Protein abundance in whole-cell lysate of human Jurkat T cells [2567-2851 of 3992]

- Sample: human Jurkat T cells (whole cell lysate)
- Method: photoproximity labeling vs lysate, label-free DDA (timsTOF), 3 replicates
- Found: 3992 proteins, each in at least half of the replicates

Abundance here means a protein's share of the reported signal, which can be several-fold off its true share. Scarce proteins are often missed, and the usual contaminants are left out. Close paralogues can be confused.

KMT2A [Q03164]: 42 ppm; SMPD4 [Q9NXE4]: 42 ppm; PAAF1 [Q9BRP4]: 42 ppm; HIP1R [O75146]: 42 ppm; CLASP1 [Q7Z460]: 42 ppm; IFT25 [Q9Y547]: 42 ppm; NCBP2 [P52298]: 42 ppm; SRA1 [Q9HD15]: 42 ppm; PUS1 [Q9Y606]: 42 ppm; ACADS [P16219]: 41 ppm; DENND10 [Q8TCE6]: 41 ppm; IRGQ [Q8WZA9]: 41 ppm; POLR1A [O95602]: 41 ppm; PPP2R5C [Q13362]: 41 ppm; TUBB2A [Q13885]: 41 ppm; SLK [Q9H2G2]: 41 ppm; UBE4B [O95155]: 41 ppm; CASP7 [P55210]: 41 ppm; ARHGAP17 [Q68EM7]: 41 ppm; SUGP1 [Q8IWZ8]: 41 ppm; MMAA [Q8IVH4]: 41 ppm; AMPD2 [Q01433]: 41 ppm; ATL2 [Q8NHH9]: 41 ppm; USF2 [Q15853]: 41 ppm; ERLIN1 [O75477]: 41 ppm; NBAS [A2RRP1]: 41 ppm; RUFY3 [Q7L099]: 41 ppm; SUCLA2 [Q9P2R7]: 41 ppm.
GINS1 [Q14691]: 41 ppm; SDF4 [Q9BRK5]: 41 ppm; ZNF330 [Q9Y3S2]: 41 ppm; CCNT1 [O60563]: 41 ppm; NOC2L [Q9Y3T9]: 41 ppm; NDUFAF4 [Q9P032]: 40 ppm; MED15 [Q96RN5]: 40 ppm; DYNC1LI2 [O43237]: 40 ppm; HAGH [Q16775]: 40 ppm; SRSF4 [Q08170]: 40 ppm; PIP4K2B [P78356]: 40 ppm; CHD1L [Q86WJ1]: 40 ppm; CBL [P22681]: 40 ppm; VPS29 [Q9UBQ0]: 40 ppm; DYRK1A [Q13627]: 40 ppm; TAF6 [P49848]: 40 ppm; NHEJ1 [Q9H9Q4]: 40 ppm; VPS36 [Q86VN1]: 40 ppm; YJU2 [Q9BW85]: 40 ppm; DNAJC11 [Q9NVH1]: 40 ppm; BCS1L [Q9Y276]: 40 ppm; ARGLU1 [Q9NWB6]: 40 ppm; BCL2L13 [Q9BXK5]: 40 ppm; SLU7 [O95391]: 40 ppm; RBM19 [Q9Y4C8]: 40 ppm; CHAF1B [Q13112]: 40 ppm; BDH2 [Q9BUT1]: 40 ppm; CNOT7 [Q9UIV1]: 40 ppm.
IRF3 [Q14653]: 40 ppm; MRPL39 [Q9NYK5]: 40 ppm; ANAPC1 [Q9H1A4]: 40 ppm; EXOC3 [O60645]: 40 ppm; FPGS [Q05932]: 40 ppm; POLD2 [P49005]: 40 ppm; ACAD8 [Q9UKU7]: 40 ppm; PRKACA [P17612]: 39 ppm; TMEM205 [Q6UW68]: 39 ppm; CNOT10 [Q9H9A5]: 39 ppm; GBE1 [Q04446]: 39 ppm; ZMYM4 [Q5VZL5]: 39 ppm; ARPC4 [P59998]: 39 ppm; SKIC3 [Q6PGP7]: 39 ppm; TRAF3IP3 [Q9Y228]: 39 ppm; DBT [P11182]: 39 ppm; GTF2E1 [P29083]: 39 ppm; SENP3 [Q9H4L4]: 39 ppm; PEF1 [Q9UBV8]: 39 ppm; TOE1 [Q96GM8]: 39 ppm; TTN [Q8WZ42]: 39 ppm; EXOC2 [Q96KP1]: 39 ppm; UBQLN2 [Q9UHD9]: 39 ppm; PDXDC1 [Q6P996]: 39 ppm; OGA [O60502]: 39 ppm; ARF5 [P84085]: 39 ppm; GBP1 [P32455]: 39 ppm; PHF3 [Q92576]: 39 ppm.
METTL13 [Q8N6R0]: 39 ppm; BIN2 [Q9UBW5]: 39 ppm; TMED3 [Q9Y3Q3]: 39 ppm; MOCS2 [O96007]: 39 ppm; KNL1 [Q8NG31]: 39 ppm; CCDC22 [O60826]: 39 ppm; HSF1 [Q00613]: 39 ppm; GOPC [Q9HD26]: 38 ppm; NPC2 [P61916]: 38 ppm; TMEM222 [Q9H0R3]: 38 ppm; SCFD2 [Q8WU76]: 38 ppm; ALDH16A1 [Q8IZ83]: 38 ppm; PEX3 [P56589]: 38 ppm; ETHE1 [O95571]: 38 ppm; GMPPA [Q96IJ6]: 38 ppm; DDX31 [Q9H8H2]: 38 ppm; VPS26B [Q4G0F5]: 38 ppm; STAMBP [O95630]: 38 ppm; FRG1 [Q14331]: 38 ppm; RPS6KA3 [P51812]: 38 ppm; SEC24B [O95487]: 38 ppm; TBC1D5 [Q92609]: 38 ppm; NOPCHAP1 [Q8N5I9]: 38 ppm; NACC1 [Q96RE7]: 38 ppm; USP24 [Q9UPU5]: 38 ppm; SLC25A22 [Q9H936]: 38 ppm; SKIC2 [Q15477]: 38 ppm; SOAT1 [P35610]: 38 ppm.
BOD1L1 [Q8NFC6]: 38 ppm; EXOG [Q9Y2C4]: 38 ppm; MCAT [Q8IVS2]: 38 ppm; ACADSB [P45954]: 38 ppm; WDR48 [Q8TAF3]: 38 ppm; RELA [Q04206]: 38 ppm; MED1 [Q15648]: 38 ppm; TFCP2 [Q12800]: 38 ppm; QRICH1 [Q2TAL8]: 37 ppm; C1orf52 [Q8N6N3]: 37 ppm; PRKCH [P24723]: 37 ppm; TFAP4 [Q01664]: 37 ppm; TDP1 [Q9NUW8]: 37 ppm; CGGBP1 [Q9UFW8]: 37 ppm; ZNG1B [Q8IUF1]: 37 ppm; PEX19 [P40855]: 37 ppm; ARL2 [P36404]: 37 ppm; RAC1 [P63000]: 37 ppm; USE1 [Q9NZ43]: 37 ppm; MYEF2 [Q9P2K5]: 37 ppm; MED23 [Q9ULK4]: 37 ppm; PTPRK [Q15262]: 37 ppm; SPAG9 [O60271]: 37 ppm; VPS51 [Q9UID3]: 37 ppm; XXYLT1 [Q8NBI6]: 37 ppm; SEC24D [O94855]: 37 ppm; SIT1 [Q9Y3P8]: 37 ppm; POU2F1 [P14859]: 37 ppm.
TTK [P33981]: 37 ppm; PCCA [P05165]: 37 ppm; RECQL [P46063]: 37 ppm; RASAL3 [Q86YV0]: 37 ppm; PNMA2 [Q9UL42]: 37 ppm; TOPBP1 [Q92547]: 37 ppm; KIF23 [Q02241]: 37 ppm; GLG1 [Q92896]: 37 ppm; PDRG1 [Q9NUG6]: 37 ppm; CTCF [P49711]: 37 ppm; GOLGA3 [Q08378]: 37 ppm; PTBP3 [O95758]: 37 ppm; PDXK [O00764]: 37 ppm; ITK [Q08881]: 37 ppm; GTF3C2 [Q8WUA4]: 37 ppm; PSMA8 [Q8TAA3]: 37 ppm; FIBP [O43427]: 36 ppm; DYNLL1 [P63167]: 36 ppm; HK2 [P52789]: 36 ppm; VRK3 [Q8IV63]: 36 ppm; UNC13B [O14795]: 36 ppm; NACA4P [Q9BZK3]: 36 ppm; ACBD7 [Q8N6N7]: 36 ppm; MIS18BP1 [Q6P0N0]: 36 ppm; EPN1 [Q9Y6I3]: 36 ppm; AFG2B [Q9BVQ7]: 36 ppm; ARHGAP4 [P98171]: 36 ppm; TEX264 [Q9Y6I9]: 36 ppm.
PALS2 [Q9NZW5]: 36 ppm; UBL4A [P11441]: 36 ppm; RBM27 [Q9P2N5]: 36 ppm; INTS6 [Q9UL03]: 36 ppm; STT3A [P46977]: 36 ppm; VPS53 [Q5VIR6]: 36 ppm; UBA3 [Q8TBC4]: 36 ppm; LAS1L [Q9Y4W2]: 36 ppm; PPP2CB [P62714]: 36 ppm; MSTO1 [Q9BUK6]: 36 ppm; ZNF598 [Q86UK7]: 36 ppm; UBL5 [Q9BZL1]: 36 ppm; GEMIN5 [Q8TEQ6]: 36 ppm; DHX38 [Q92620]: 36 ppm; CPSF4 [O95639]: 36 ppm; ARPC5L [Q9BPX5]: 36 ppm; RBBP9 [O75884]: 36 ppm; MAD1L1 [Q9Y6D9]: 36 ppm; PRPF39 [Q86UA1]: 35 ppm; TAMM41 [Q96BW9]: 35 ppm; TM9SF4 [Q92544]: 35 ppm; SPG21 [Q9NZD8]: 35 ppm; APOOL [Q6UXV4]: 35 ppm; RPS6KA1 [Q15418]: 35 ppm; CSNK1A1 [P48729]: 35 ppm; NDUFS5 [O43920]: 35 ppm; GTF3C1 [Q12789]: 35 ppm; NOP9 [Q86U38]: 35 ppm.
WASHC4 [Q2M389]: 35 ppm; TRABD [Q9H4I3]: 35 ppm; COMMD2 [Q86X83]: 35 ppm; POGLUT1 [Q8NBL1]: 35 ppm; MECP2 [P51608]: 35 ppm; TFB2M [Q9H5Q4]: 35 ppm; RMND5A [Q9H871]: 35 ppm; DPH5 [Q9H2P9]: 35 ppm; MAP2K6 [P52564]: 35 ppm; SMYD5 [Q6GMV2]: 35 ppm; RIOX2 [Q8IUF8]: 35 ppm; ATP1A3 [P13637]: 35 ppm; CENPK [Q9BS16]: 35 ppm; RING1 [Q06587]: 35 ppm; YTHDF1 [Q9BYJ9]: 35 ppm; CFAP36 [Q96G28]: 35 ppm; STAT5B [P51692]: 35 ppm; NDUFB9 [Q9Y6M9]: 34 ppm; GMFB [P60983]: 34 ppm; VPS11 [Q9H270]: 34 ppm; STX18 [Q9P2W9]: 34 ppm; BUB1 [O43683]: 34 ppm; NDUFS4 [O43181]: 34 ppm; NOL11 [Q9H8H0]: 34 ppm; SLC25A12 [O75746]: 34 ppm; CACTIN [Q8WUQ7]: 34 ppm; TOMM22 [Q9NS69]: 34 ppm; GPD1L [Q8N335]: 34 ppm.
LYRM7 [Q5U5X0]: 34 ppm; RBBP6 [Q7Z6E9]: 34 ppm; PPIAL4C [A0A0B4J2A2]: 34 ppm; LAGE3 [Q14657]: 34 ppm; SMC6 [Q96SB8]: 34 ppm; RAB6B [Q9NRW1]: 34 ppm; GRK6 [P43250]: 34 ppm; LIMS1 [P48059]: 34 ppm; SNX8 [Q9Y5X2]: 34 ppm; SCLY [Q96I15]: 34 ppm; IFI35 [P80217]: 34 ppm; HECTD1 [Q9ULT8]: 34 ppm; AMPD3 [Q01432]: 34 ppm; TOX [O94900]: 34 ppm; CDCA7L [Q96GN5]: 34 ppm; KRI1 [Q8N9T8]: 34 ppm; SUMO2 [P61956]: 34 ppm; KANSL1 [Q7Z3B3]: 34 ppm; OVCA2 [Q8WZ82]: 34 ppm; EML4 [Q9HC35]: 34 ppm; NAA35 [Q5VZE5]: 34 ppm; CDC34 [P49427]: 34 ppm; MCU [Q8NE86]: 34 ppm; LDB1 [Q86U70]: 34 ppm; EZH2 [Q15910]: 34 ppm; MPG [P29372]: 33 ppm; PPP3CC [P48454]: 33 ppm; TIMM23B [Q5SRD1]: 33 ppm.
PREPL [Q4J6C6]: 33 ppm; CD1B [P29016]: 33 ppm; SYPL1 [Q16563]: 33 ppm; FASTKD2 [Q9NYY8]: 33 ppm; INF2 [Q27J81]: 33 ppm; NDRG1 [Q92597]: 33 ppm; VAC14 [Q08AM6]: 33 ppm; NDE1 [Q9NXR1]: 33 ppm; GIMAP5 [Q96F15]: 33 ppm; MED17 [Q9NVC6]: 33 ppm; DUS3L [Q96G46]: 33 ppm; NDUFAF3 [Q9BU61]: 33 ppm; CHMP2A [O43633]: 33 ppm; FOXK1 [P85037]: 33 ppm; SURF4 [O15260]: 33 ppm; BLOC1S2 [Q6QNY1]: 33 ppm; CEP170 [Q5SW79]: 33 ppm; HDGFL3 [Q9Y3E1]: 33 ppm; NDUFA12 [Q9UI09]: 33 ppm; THNSL1 [Q8IYQ7]: 33 ppm; RBM12B [Q8IXT5]: 33 ppm; GNPAT [O15228]: 32 ppm; EXOC5 [O00471]: 32 ppm; DOK2 [O60496]: 32 ppm; NAA40 [Q86UY6]: 32 ppm; IRF2BPL [Q9H1B7]: 32 ppm; WDR26 [Q9H7D7]: 32 ppm; MAP1S [Q66K74]: 32 ppm.
AP1M2 [Q9Y6Q5]: 32 ppm; MAPKAPK3 [Q16644]: 32 ppm; MAPKAPK2 [P49137]: 32 ppm; MAP2K4 [P45985]: 32 ppm; HDDC2 [Q7Z4H3]: 32 ppm.